SCAMP4 – Secretory carrier-associated membrane protein in Sus scrofa

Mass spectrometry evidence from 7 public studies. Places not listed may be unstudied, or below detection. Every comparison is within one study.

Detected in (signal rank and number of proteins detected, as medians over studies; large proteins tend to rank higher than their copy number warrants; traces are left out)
- cecum [#1400 of 3500 (1 study)]
- pituitary gland [#2200 of 6400 (1 study)]
- granulosa cells [#1700 of 3100 (1 study)]
- pancreas [#2800 of 6000 (1 study)]
- pancreatic ductal organoids [#3900 of 8300 (1 study)]
- anterior pituitary cells [#4400 of 6400 (1 study)]

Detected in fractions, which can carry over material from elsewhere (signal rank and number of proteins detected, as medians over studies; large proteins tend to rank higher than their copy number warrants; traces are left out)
- gastric parietal cells, tubulovesicles [#380 of 2400 (1 study)]
- gastric parietal cells, stimulation-associated vesicles [#630 of 2400 (1 study)]